PIP2 38:3

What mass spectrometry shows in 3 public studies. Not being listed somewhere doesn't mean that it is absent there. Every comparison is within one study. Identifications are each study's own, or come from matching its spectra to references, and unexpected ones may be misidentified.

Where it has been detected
- A549-ACE2 cells (Homo sapiens) [1 study]
- macrophages (Mus musculus) [1 study]
- cerebral cortex (Mus musculus) [1 study]
- embryonic brain hemisphere (Mus musculus) [1 study]

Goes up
- embryonic brain cortex of C57BL/6N mice | E13.5 vs E12.5, Mboat7 heterozygous | 1.9-fold (n=3)

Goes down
- embryonic brain cortex of C57BL/6N mice | Mboat7 knockout vs heterozygous, at E11.5 | 1.8-fold (n=3)
- embryonic brain cortex of C57BL/6N mice | Mboat7 knockout vs heterozygous, at E12.5 | 3.2-fold (n=3)
- embryonic brain cortex of C57BL/6N mice | neural-specific (Sox1-Cre) Mboat7 knockout vs Sox1-Cre heterozygous, at E12.5 | 1.9-fold (n=4)
- embryonic brain cortex of C57BL/6N mice | Mboat7 knockout vs heterozygous, at E13.5 | 2.4-fold (n=6)
- embryonic brain cortex of C57BL/6N mice | neural-specific (Sox1-Cre) Mboat7 knockout vs Sox1-Cre heterozygous, at E13.5 | 1.8-fold (n=3)
- cultured embryonic E12.5 brain hemispheres of mice | UNC3230 vs DMSO | 1.6-fold (n=6)